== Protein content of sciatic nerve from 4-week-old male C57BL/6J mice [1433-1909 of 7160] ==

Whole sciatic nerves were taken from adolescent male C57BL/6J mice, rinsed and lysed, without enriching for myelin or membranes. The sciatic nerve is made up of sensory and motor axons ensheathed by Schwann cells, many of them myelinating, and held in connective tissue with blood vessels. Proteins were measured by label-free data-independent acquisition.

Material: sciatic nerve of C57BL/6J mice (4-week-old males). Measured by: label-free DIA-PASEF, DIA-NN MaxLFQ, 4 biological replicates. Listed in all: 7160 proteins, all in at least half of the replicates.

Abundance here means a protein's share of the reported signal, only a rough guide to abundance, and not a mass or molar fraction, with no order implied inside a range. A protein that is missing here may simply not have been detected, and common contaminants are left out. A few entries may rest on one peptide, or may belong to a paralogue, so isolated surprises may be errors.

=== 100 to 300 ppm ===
  Akr1b8 (Aldose reductase-related protein 2)
  Atp6v1g1 (V-type proton ATPase subunit G 1)
  Cda (Cytidine deaminase)
  Fah (Fumarylacetoacetase)
  Gpc6 (Glypican-6)
  Ist1 (IST1 homolog)
  Rheb (GTP-binding protein Rheb)

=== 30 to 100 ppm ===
  Aak1 (AP2-associated protein kinase 1)
  Abcf1 (ATP-binding cassette sub-family F member 1)
  Ablim1 (Actin-binding LIM protein 1)
  Abracl (Costars family protein ABRACL)
  Acot9 (Acyl-coenzyme A thioesterase 9, mitochondrial)
  Acox1 (Peroxisomal acyl-coenzyme A oxidase 1)
  Acsf2 (Medium-chain acyl-CoA ligase ACSF2, mitochondrial)
  Actn2/Actn4 (Alpha-actinin-2)
  Actr10 (Actin-related protein 10)
  Actr1b (Beta-centractin)
  Acy1 (Aminoacylase-1)
  Adh1 (Alcohol dehydrogenase 1)
  Adprh (ADP-ribosylhydrolase ARH1)
  Agk (Acylglycerol kinase, mitochondrial)
  Agpat3 (1-acyl-sn-glycerol-3-phosphate acyltransferase gamma)
  Agps (Alkyldihydroxyacetonephosphate synthase, peroxisomal)
  Aif1l (Allograft inflammatory factor 1-like)
  Aifm1 (Apoptosis-inducing factor 1, mitochondrial)
  Akap2
  Aldh1a7 (Aldehyde dehydrogenase, cytosolic 1)
  Aldh1l1 (Cytosolic 10-formyltetrahydrofolate dehydrogenase)
  Aldh4a1 (Delta-1-pyrroline-5-carboxylate dehydrogenase, mitochondrial)
  Anks1a (Ankyrin repeat and SAM domain-containing protein 1A)
  Anp32e (Acidic leucine-rich nuclear phosphoprotein 32 family member E)
  Ap1g1 (AP-1 complex subunit gamma-1)
  Ap1m1 (AP-1 complex subunit mu-1)
  Ap1s2 (AP-1 complex subunit sigma-2)
  Apex1 (DNA repair nuclease/redox regulator APEX1)
  Apmap (Adipocyte plasma membrane-associated protein)
  Apoc3 (Apolipoprotein C-III)
  Araf (Serine/threonine-protein kinase A-Raf)
  Arhgap1 (Rho GTPase-activating protein 1)
  Arhgef10 (Rho guanine nucleotide exchange factor 10)
  Arhgef7 (Rho guanine nucleotide exchange factor 7)
  Arl2 (ADP-ribosylation factor-like protein 2)
  Arpc1a (Actin-related protein 2/3 complex subunit 1A)
  Arpin (Arpin)
  Atg3 (Ubiquitin-like-conjugating enzyme ATG3)
  Atl1 (Atlastin-1)
  Atl3 (Atlastin-3)
  Atp6v0d1 (V-type proton ATPase subunit d 1)
  Atp6v1d (V-type proton ATPase subunit D)
  Atp6v1f (V-type proton ATPase subunit F)
  Azgp1 (Zinc-alpha-2-glycoprotein)
  Bax (Apoptosis regulator BAX)
  Bclaf1 (Bcl-2-associated transcription factor 1)
  Bles03 (UPF0696 protein C11orf68 homolog)
  Bola2 (BolA-like protein 2)
  Bpgm (Bisphosphoglycerate mutase)
  Bphl (Serine hydrolase BPHL)
  Bub3 (Mitotic checkpoint protein BUB3)
  Bzw1 (eIF5-mimic protein 2)
  C1qbp (Complement component 1 Q subcomponent-binding protein, mitochondrial)
  C4b (Complement C4-B)
  C4bpa (C4b-binding protein)
  Cab39l (Calcium-binding protein 39-like)
  Cadps (Calcium-dependent secretion activator 1)
  Calhm5 (Calcium homeostasis modulator protein 5)
  Capn5 (Calpain-5)
  Cast (Calpastatin)
  Cbx3 (Chromobox protein homolog 3)
  Cc2d1b (Coiled-coil and C2 domain-containing protein 1B)
  Cd151 (CD151 antigen)
  Cd44 (CD44 antigen)
  Cdc34/Ube2r2 (Ubiquitin-conjugating enzyme E2 R1)
  Cdc42ep4 (Cdc42 effector protein 4)
  Cdkn1b (Cyclin-dependent kinase inhibitor 1B)
  Chl1 (Neural cell adhesion molecule L1-like protein)
  Chmp1a (Charged multivesicular body protein 1a)
  Chmp1b1 (Charged multivesicular body protein 1B1)
  Chmp2b (Charged multivesicular body protein 2b)
  Ckap5 (Cytoskeleton-associated protein 5)
  Clec3b (Tetranectin)
  Clpp (ATP-dependent Clp protease proteolytic subunit, mitochondrial)
  Cnrip1 (CB1 cannabinoid receptor-interacting protein 1)
  Cntnap1 (Contactin-associated protein 1)
  Coasy (Bifunctional coenzyme A synthase)
  Col6a6 (Collagen alpha-6(VI) chain)
  Copg2 (Coatomer subunit gamma-2)
  Cops5 (COP9 signalosome complex subunit 5)
  Cops6 (COP9 signalosome complex subunit 6)
  Cops7a (COP9 signalosome complex subunit 7a)
  Cops8 (COP9 signalosome complex subunit 8)
  Coro7 (Coronin-7)
  Cox6b1 (Cytochrome c oxidase subunit 6B1)
  Cpped1 (Serine/threonine-protein phosphatase CPPED1)
  Cryzl1 (Quinone oxidoreductase-like protein 1)
  Csde1 (Cold shock domain-containing protein E1)
  Cse1l (Exportin-2)
  Csnk2b (Casein kinase II subunit beta)
  Csrp2 (Cysteine and glycine-rich protein 2)
  Cst3 (Cystatin-C)
  Ctbp1 (C-terminal-binding protein 1)
  Ctnna3 (Catenin alpha-3)
  Ctsa (Lysosomal protective protein)
  Ctsc (Dipeptidyl peptidase 1)
  Ctsh (Pro-cathepsin H)
  Cul2 (Cullin-2)
  Cul3 (Cullin-3)
  Cul5 (Cullin-5)
  Czib (CXXC motif containing zinc binding protein)
  Dbt (Lipoamide acyltransferase component of branched-chain alpha-keto acid dehydrogenase complex, mitochondrial)
  Dcps (m7GpppX diphosphatase)
  Denr (Density-regulated protein)
  Dffa (DNA fragmentation factor subunit alpha)
  Dhrs4 (Dehydrogenase/reductase SDR family member 4)
  Dhrs7 (Dehydrogenase/reductase SDR family member 7)
  Dhx15 (ATP-dependent RNA helicase DHX15)
  Diras1 (GTP-binding protein Di-Ras1)
  Dnajc3 (DnaJ homolog subfamily C member 3)
  Dnajc8 (DnaJ homolog subfamily C member 8)
  Dock7 (Dedicator of cytokinesis protein 7)
  Dock9 (Dedicator of cytokinesis protein 9)
  Dpep1 (Dipeptidase 1)
  Dpp7 (Dipeptidyl peptidase 2)
  Drg2 (Developmentally-regulated GTP-binding protein 2)
  Dtd1 (D-aminoacyl-tRNA deacylase 1)
  Dtna/Dtnb (Dystrobrevin alpha)
  Dusp3 (Dual specificity protein phosphatase 3)
  Dync1i1/Dync1i2 (Cytoplasmic dynein 1 intermediate chain 1)
  Dynll1/Dynll2 (Dynein light chain 1, cytoplasmic)
  Dynlrb1 (Dynein light chain roadblock-type 1)
  Ech1 (Delta(3,5)-Delta(2,4)-dienoyl-CoA isomerase, mitochondrial)
  Ecm1 (Extracellular matrix protein 1)
  Efhd1/Efhd2 (EF-hand domain-containing protein D1)
  Eif1a/Eif1ax (Eukaryotic translation initiation factor 1A)
  Eif3b (Eukaryotic translation initiation factor 3 subunit B)
  Eif3d (Eukaryotic translation initiation factor 3 subunit D)
  Eif3f (Eukaryotic translation initiation factor 3 subunit F)
  Eif3h (Eukaryotic translation initiation factor 3 subunit H)
  Eif3i (Eukaryotic translation initiation factor 3 subunit I)
  Eif3j1 (Eukaryotic translation initiation factor 3 subunit J-A)
  Eif4g2 (Eukaryotic translation initiation factor 4 gamma 2)
  Eif5b (Eukaryotic translation initiation factor 5B)
  Emd (Emerin)
  Enoph1 (Enolase-phosphatase E1)
  Epn1 (Epsin-1)
  Erg28 (Ergosterol biosynthetic protein 28 homolog)
  Ergic1 (Endoplasmic reticulum-Golgi intermediate compartment protein 1)
  Erlin1/Erlin2 (Erlin-1)
  Etf1 (Eukaryotic peptide chain release factor subunit 1)
  Exoc4 (Exocyst complex component 4)
  Exoc7 (Exocyst complex component 7)
  Faf2 (FAS-associated factor 2)
  Fam114a1 (Protein Noxp20)
  Far1 (Fatty acyl-CoA reductase 1)
  Fau (Ubiquitin-like FUBI-ribosomal protein eS30 fusion protein)
  Fbln2 (Fibulin-2)
  Fdft1 (Squalene synthase)
  Fkbp10 (Peptidyl-prolyl cis-trans isomerase FKBP10)
  Flnc (Filamin-C)
  Flt4/Kdr/Kit/… (Vascular endothelial growth factor receptor 3)
  Fnbp1 (Formin-binding protein 1)
  Frmd8 (FERM domain-containing protein 8)
  Fstl1 (Follistatin-related protein 1)
  Fut8 (Alpha-(1,6)-fucosyltransferase)
  G3bp1 (Ras GTPase-activating protein-binding protein 1)
  Gab1 (GRB2-associated-binding protein 1)
  Gabarapl2 (Gamma-aminobutyric acid receptor-associated protein-like 2)
  Galc (Galactocerebrosidase)
  Gbe1 (1,4-alpha-glucan-branching enzyme)
  Gda (Guanine deaminase)
  Get3 (ATPase GET3)
  Glipr2 (Golgi-associated plant pathogenesis-related protein 1)
  Gls (Glutaminase kidney isoform, mitochondrial)
  Gmppa (Mannose-1-phosphate guanylyltransferase regulatory subunit alpha)
  Gmppb (Mannose-1-phosphate guanylyltransferase catalytic subunit beta)
  Gna13 (Guanine nucleotide-binding protein subunit alpha-13)
  Gnpda1/Gnpda2 (Glucosamine-6-phosphate deaminase 1)
  Golga7 (Golgin subfamily A member 7)
  Gpc1 (Glypican-1)
  Grhpr (Glyoxylate reductase/hydroxypyruvate reductase)
  Gsr (Glutathione reductase, mitochondrial)
  Gss (Glutathione synthetase)
  Gstm3 (Glutathione S-transferase Mu 3)
  Gstz1 (Maleylacetoacetate isomerase)
  Gulp1 (PTB domain-containing engulfment adapter protein 1)
  H2-D1
  H2-Q10/H2-Q8/H2-Q9 (H-2 class I histocompatibility antigen, Q10 alpha chain)
  Hdhd2 (Haloacid dehalogenase-like hydrolase domain-containing protein 2)
  Hexb (Beta-hexosaminidase subunit beta)
  Hibch (3-hydroxyisobutyryl-CoA hydrolase, mitochondrial)
  Hint2 (Adenosine 5'-monophosphoramidase HINT2)
  Hint3 (Adenosine 5'-monophosphoramidase HINT3)
  Hmgcs2 (Hydroxymethylglutaryl-CoA synthase, mitochondrial)
  Hnrnph2 (Heterogeneous nuclear ribonucleoprotein H2)
  Hpca/Hpcal1 (Neuron-specific calcium-binding protein hippocalcin)
  Htra2 (Serine protease HTRA2, mitochondrial)
  Iars2 (Isoleucine--tRNA ligase, mitochondrial)
  Ica
  Ide (Insulin-degrading enzyme)
  Iffo1 (Non-homologous end joining factor IFFO1)
  Ift22 (Intraflagellar transport protein 22 homolog)
  Igfbp6 (Insulin-like growth factor-binding protein 6)
  Igk-V19-17
  Igsf10 (Immunoglobulin superfamily member 10)
  Il1rap (Interleukin-1 receptor accessory protein)
  Ilf3 (Interleukin enhancer-binding factor 3)
  Irgq (Immunity-related GTPase family Q protein)
  Isoc1 (Isochorismatase domain-containing protein 1)
  Itga1 (Integrin alpha-1)
  Itpa (Inosine triphosphate pyrophosphatase)
  Itpka (Inositol-trisphosphate 3-kinase A)
  Jund (Transcription factor JunD)
  Kank2 (KN motif and ankyrin repeat domain-containing protein 2)
  Kcnab2 (Voltage-gated potassium channel subunit beta-2)
  Kctd12 (BTB/POZ domain-containing protein KCTD12)
  Khdrbs1 (KH domain-containing, RNA-binding, signal transduction-associated protein 1)
  Kif2a (Kinesin-like protein KIF2A)
  Kif5c (Kinesin heavy chain isoform 5C)
  Kpna3 (Importin subunit alpha-4)
  L1cam (Neural cell adhesion molecule L1)
  Lactb2 (Endoribonuclease LACTB2)
  Lamtor1 (Ragulator complex protein LAMTOR1)
  Lbr (Delta(14)-sterol reductase LBR)
  Letm1 (Mitochondrial proton/calcium exchanger protein)
  Lgi1 (Leucine-rich glioma-inactivated protein 1)
  Lgi3 (Leucine-rich repeat LGI family member 3)
  Lima1 (LIM domain and actin-binding protein 1)
  Lims1 (LIM and senescent cell antigen-like-containing domain protein 1)
  Lman2 (Vesicular integral-membrane protein VIP36)
  Lpar1 (Lysophosphatidic acid receptor 1)
  Lrpap1 (Alpha-2-macroglobulin receptor-associated protein)
  Lrsam1 (E3 ubiquitin-protein ligase LRSAM1)
  Lsm3 (U6 snRNA-associated Sm-like protein LSm3)
  Lsm8 (U6 snRNA-associated Sm-like protein LSm8)
  Lzic (Protein LZIC)
  Lztfl1 (Leucine zipper transcription factor-like protein 1)
  Magoh (Protein mago nashi homolog)
  Maob (Amine oxidase [flavin-containing] B)
  Map1s (Microtubule-associated protein 1S)
  Map2k4 (Dual specificity mitogen-activated protein kinase kinase 4)
  Map2k6 (Dual specificity mitogen-activated protein kinase kinase 6)
  Map3k6 (Mitogen-activated protein kinase kinase kinase 6)
  Map4k4/Mink1/Tnik (Mitogen-activated protein kinase kinase kinase kinase 4)
  Map7d2 (MAP7 domain-containing protein 2)
  Mapk9 (Mitogen-activated protein kinase 9)
  Mars1 (Methionine--tRNA ligase, cytoplasmic)
  Mat2b (Methionine adenosyltransferase 2 subunit beta)
  Matr3 (Matrin-3)
  Mbnl1 (Muscleblind-like protein 1)
  Mccc1 (Methylcrotonoyl-CoA carboxylase subunit alpha, mitochondrial)
  Mif (Macrophage migration inhibitory factor)
  Mmut (Methylmalonyl-CoA mutase, mitochondrial)
  Mob4 (MOB-like protein phocein)
  Mpp1 (55 kDa erythrocyte membrane protein)
  Mprip (Myosin phosphatase Rho-interacting protein)
  Mras (Ras-related protein M-Ras)
  Mtarc1/Mtarc2 (Mitochondrial amidoxime-reducing component 1)
  Mthfd1l (Monofunctional C1-tetrahydrofolate synthase, mitochondrial)
  Mxra7 (Matrix-remodeling-associated protein 7)
  Myef2 (Myelin expression factor 2)
  Myg1 (MYG1 exonuclease)
  Myl4 (Myosin light chain 4)
  Myo1d (Unconventional myosin-Id)
  Myo5a (Unconventional myosin-Va)
  Nagk (N-acetyl-D-glucosamine kinase)
  Nampt (Nicotinamide phosphoribosyltransferase)
  Napb (Beta-soluble NSF attachment protein)
  Naxd (ATP-dependent (S)-NAD(P)H-hydrate dehydratase)
  Naxe (NAD(P)H-hydrate epimerase)
  Nckap1 (Nck-associated protein 1)
  Ncln (BOS complex subunit NCLN)
  Ncstn (Nicastrin)
  Ndufb4 (NADH dehydrogenase [ubiquinone] 1 beta subcomplex subunit 4)
  Ndufs2 (NADH dehydrogenase [ubiquinone] iron-sulfur protein 2, mitochondrial)
  Ndufs7 (NADH dehydrogenase [ubiquinone] iron-sulfur protein 7, mitochondrial)
  Necap1 (Adaptin ear-binding coat-associated protein 1)
  Necap2 (Adaptin ear-binding coat-associated protein 2)
  Nedd4l (E3 ubiquitin-protein ligase NEDD4-like)
  Niban1 (Protein Niban 1)
  Nif3l1 (NIF3-like protein 1)
  Nipsnap3b (Protein NipSnap homolog 3B)
  Nit2 (Omega-amidase NIT2)
  Nomo1 (BOS complex subunit NOMO1)
  Nop56 (Nucleolar protein 56)
  Npepl1 (Probable aminopeptidase NPEPL1)
  Nploc4 (Nuclear protein localization protein 4 homolog)
  Nqo1 (NAD(P)H dehydrogenase [quinone] 1)
  Nqo2 (Ribosyldihydronicotinamide dehydrogenase [quinone])
  Nras (GTPase NRas)
  Nudcd2 (NudC domain-containing protein 2)
  Nudt2 (Bis(5'-nucleosyl)-tetraphosphatase [asymmetrical])
  Nudt5 (ADP-sugar pyrophosphatase)
  Ociad1 (OCIA domain-containing protein 1)
  Oga (Protein O-GlcNAcase)
  Opa1 (Dynamin-like GTPase OPA1, mitochondrial)
  Oxr1 (Oxidation resistance protein 1)
  Oxsr1 (Serine/threonine-protein kinase OSR1)
  Pacs2 (Phosphofurin acidic cluster sorting protein 2)
  Palmd (Palmdelphin)
  Pcbd1 (Pterin-4-alpha-carbinolamine dehydratase)
  Pccb (Propionyl-CoA carboxylase beta chain, mitochondrial)
  Pcyox1 (Prenylcysteine oxidase 1)
  Pcyt1a/Pcyt1b (Choline-phosphate cytidylyltransferase A)
  Pdcd5 (Programmed cell death protein 5)
  Pdlim7 (PDZ and LIM domain protein 7)
  Pdxdc1 (Pyridoxal-dependent decarboxylase domain-containing protein 1)
  Pgm2 (Phosphopentomutase)
  Pgm5 (Phosphoglucomutase-like protein 5)
  Phldb1 (Pleckstrin homology-like domain family B member 1)
  Phospho1 (Phosphoethanolamine/phosphocholine phosphatase)
  Phpt1 (14 kDa phosphohistidine phosphatase)
  Phyhip/Phyhipl (Phytanoyl-CoA hydroxylase-interacting protein)
  Phyhipl (Phytanoyl-CoA hydroxylase-interacting protein-like)
  Pin1 (Peptidyl-prolyl cis-trans isomerase NIMA-interacting 1)
  Plaa (Phospholipase A-2-activating protein)
  Pld3 (5'-3' exonuclease PLD3)
  Plekha4 (Pleckstrin homology domain-containing family A member 4)
  Plgrkt (Plasminogen receptor (KT))
  Plpbp (Pyridoxal phosphate homeostasis protein)
  Plscr3 (Phospholipid scramblase 3)
  Pmm1/Pmm2 (Phosphomannomutase 1)
  Pmm2 (Phosphomannomutase 2)
  Pnpo (Pyridoxine-5'-phosphate oxidase)
  Podn (Podocan)
  Ppid (Peptidyl-prolyl cis-trans isomerase D)
  Ppm1b (Protein phosphatase 1B)
  Ppme1 (Protein phosphatase methylesterase 1)
  Ppt1 (Palmitoyl-protein thioesterase 1)
  Prkar1a (cAMP-dependent protein kinase type I-alpha regulatory subunit)
  Prkca (Protein kinase C alpha type)
  Prmt1 (Protein arginine N-methyltransferase 1)
  Prmt5 (Protein arginine N-methyltransferase 5)
  Prps2 (Ribose-phosphate pyrophosphokinase 2)
  Prune1 (Exopolyphosphatase PRUNE1)
  Psap (Prosaposin)
  Psip1 (PC4 and SFRS1-interacting protein)
  Psmb3 (Proteasome subunit beta type-3)
  Psmc6 (26S proteasome regulatory subunit 10B)
  Psmd1 (26S proteasome non-ATPase regulatory subunit 1)
  Psmd4 (26S proteasome non-ATPase regulatory subunit 4)
  Psmd6 (26S proteasome non-ATPase regulatory subunit 6)
  Psmd7 (26S proteasome non-ATPase regulatory subunit 7)
  Psmd8 (26S proteasome non-ATPase regulatory subunit 8)
  Psme1 (Proteasome activator complex subunit 1)
  Psme2 (Proteasome activator complex subunit 2)
  Psph (Phosphoserine phosphatase)
  Ptbp1 (Polypyrimidine tract-binding protein 1)
  Pter (N-acetyltaurine hydrolase)
  Ptpdc1 (Protein tyrosine phosphatase domain-containing protein 1)
  Purb (Transcriptional regulator protein Pur-beta)
  Pxn (Paxillin)
  Qars1 (Glutamine--tRNA ligase)
  Rab22a/Rab31 (Ras-related protein Rab-22A)
  Rab33b (Ras-related protein Rab-33B)
  Rab34 (Ras-related protein Rab-34)
  Rab3a (Ras-related protein Rab-3A)
  Rab4a/Rab4b (Ras-related protein Rab-4A)
  Rab4b (Ras-related protein Rab-4B)
  Rab5b (Ras-related protein Rab-5B)
  Rbbp4/Rbbp7 (Histone-binding protein RBBP4)
  Rbbp9 (Serine hydrolase RBBP9)
  Rbm14 (RNA-binding protein 14)
  Rbx1 (E3 ubiquitin-protein ligase RBX1)
  Rer1 (Protein RER1)
  Ric8a (Chaperone Ric-8A)
  Rnps1 (RNA-binding protein with serine-rich domain 1)
  Rock1/Rock2 (Rho-associated protein kinase 1)
  Rpl10 (Large ribosomal subunit protein uL16)
  Rpl18a (Large ribosomal subunit protein eL20)
  Rpl36a (Large ribosomal subunit protein eL42)
  Rps29 (Small ribosomal subunit protein uS14)
  Rraga (Ras-related GTP-binding protein A)
  Rragc (Ras-related GTP-binding protein C)
  Rras2 (Ras-related protein R-Ras2)
  Rwdd1 (RWD domain-containing protein 1)
  S100a11 (Protein S100-A11)
  S100a13 (Protein S100-A13)
  Samm50 (Sorting and assembly machinery component 50 homolog)
  Sar1b (Small COPII coat GTPase SAR1B)
  Scarb2 (Lysosome membrane protein 2)
  Scfd1 (Sec1 family domain-containing protein 1)
  Secisbp2l (Selenocysteine insertion sequence-binding protein 2-like)
  Serinc5 (Serine incorporator 5)
  Serpina6 (Corticosteroid-binding globulin)
  Serpind1 (Heparin cofactor 2)
  Sfxn1 (Sideroflexin-1)
  Sgta (Small glutamine-rich tetratricopeptide repeat-containing protein alpha)
  Sh3gl2 (Endophilin-A1)
  Sh3glb1 (Endophilin-B1)
  Sigmar1 (Sigma non-opioid intracellular receptor 1)
  Slc25a20 (Mitochondrial carnitine/acylcarnitine carrier protein)
  Slc25a22 (Mitochondrial glutamate carrier 1)
  Slc25a24 (Mitochondrial adenyl nucleotide antiporter SLC25A24)
  Slc44a3 (Choline transporter-like protein 3)
  Slc7a5 (Large neutral amino acids transporter small subunit 1)
  Smc1a (Structural maintenance of chromosomes protein 1A)
  Smco3 (Single-pass membrane and coiled-coil domain-containing protein 3)
  Smtn (Smoothelin)
  Smurf1 (E3 ubiquitin-protein ligase SMURF1)
  Sntb2 (Beta-2-syntrophin)
  Snx4 (Sorting nexin-4)
  Son (Protein SON)
  Srgap2 (SLIT-ROBO Rho GTPase-activating protein 2)
  Srsf6 (Serine/arginine-rich splicing factor 6)
  Ssb (Lupus La protein homolog)
  Stat1 (Signal transducer and activator of transcription 1)
  Stat3 (Signal transducer and activator of transcription 3)
  Steap4 (Metalloreductase STEAP4)
  Stk39 (STE20/SPS1-related proline-alanine-rich protein kinase)
  Stom (Stomatin)
  Stoml2 (Stomatin-like protein 2, mitochondrial)
  Stx1a (Syntaxin-1A)
  Stx4 (Syntaxin-4)
  Stxbp3 (Syntaxin-binding protein 3)
  Sub1 (Activated RNA polymerase II transcriptional coactivator p15)
  Suclg1 (Succinate--CoA ligase [ADP/GDP-forming] subunit alpha, mitochondrial)
  Swap70 (Switch-associated protein 70)
  Synj1 (Synaptojanin-1)
  Sypl1 (Synaptophysin-like protein 1)
  Tacc1 (Transforming acidic coiled-coil-containing protein 1)
  Taf6l (TAF6-like RNA polymerase II p300/CBP-associated factor-associated factor 65 kDa subunit 6L)
  Tars1 (Threonine--tRNA ligase 1, cytoplasmic)
  Tbcd (Tubulin-specific chaperone D)
  Tcea1 (Transcription elongation factor A protein 1)
  Thbd (Thrombomodulin)
  Thbs1 (Thrombospondin-1)
  Thbs4 (Thrombospondin-4)
  Them5 (Acyl-coenzyme A thioesterase THEM5)
  Tia1/Tial1 (Cytotoxic granule associated RNA binding protein TIA1)
  Timm50 (Mitochondrial import inner membrane translocase subunit TIM50)
  Tiprl (TIP41-like protein)
  Tm9sf2 (Transmembrane 9 superfamily member 2)
  Tmem205 (Transmembrane protein 205)
  Tmod2 (Tropomodulin-2)
  Tmod3 (Tropomodulin-3)
  Tmsb4x (Thymosin beta-4)
  Tmx1 (Thioredoxin-related transmembrane protein 1)
  Tnks1bp1 (182 kDa tankyrase-1-binding protein)
  Tnni2 (Troponin I, fast skeletal muscle)
  Tnnt3 (Troponin T, fast skeletal muscle)
  Tollip (Toll-interacting protein)
  Tomm22 (Mitochondrial import receptor subunit TOM22 homolog)
  Tomm34 (Mitochondrial import receptor subunit TOM34)
  Tpd52 (Tumor protein D52)
  Tpp1 (Tripeptidyl-peptidase 1)
  Tpp2 (Tripeptidyl-peptidase 2)
  Tsn (Translin)
  Tsnax (Translin-associated protein X)
  Uba5 (Ubiquitin-like modifier-activating enzyme 5)
  Ube2d1 (Ubiquitin-conjugating enzyme E2 D1)
  Ube2i (SUMO-conjugating enzyme UBC9)
  Ube2k (Ubiquitin-conjugating enzyme E2 K)
  Ube2o ((E3-independent) E2 ubiquitin-conjugating enzyme UBE2O)
  Ube2z (Ubiquitin-conjugating enzyme E2 Z)
  Ubfd1 (Ubiquitin domain-containing protein UBFD1)
  Ubxn1 (UBX domain-containing protein 1)
  Ugdh (UDP-glucose 6-dehydrogenase)
  Upf1 (Regulator of nonsense transcripts 1)
  Uqcrb (Cytochrome b-c1 complex subunit 7)
  Uqcrh (Cytochrome b-c1 complex subunit 6, mitochondrial)
  Usp14 (Ubiquitin carboxyl-terminal hydrolase 14)
  Vamp2/Vamp3 (Vesicle-associated membrane protein 2)
  Vamp5 (Vesicle-associated membrane protein 5)
  Vars1 (Valine--tRNA ligase)
  Vma21 (Vacuolar ATPase assembly integral membrane protein Vma21)
  Vps25 (Vacuolar protein-sorting-associated protein 25)
  Vps26b (Vacuolar protein sorting-associated protein 26B)
  Vps28 (Vacuolar protein sorting-associated protein 28 homolog)
  Vps4a (Vacuolar protein sorting-associated protein 4A)
  Vps4b (Vacuolar protein sorting-associated protein 4B)
  Vtn (Vitronectin)
  Wasf2 (Actin-binding protein WASF2)
  Xpnpep2 (Xaa-Pro aminopeptidase 2)
  Xpo1 (Exportin-1)
  Ybx1 (Y-box-binding protein 1)
  Zc2hc1a (Zinc finger C2HC domain-containing protein 1A)
  Zfyve19 (Abscission/NoCut checkpoint regulator)
  Zyx (Zyxin)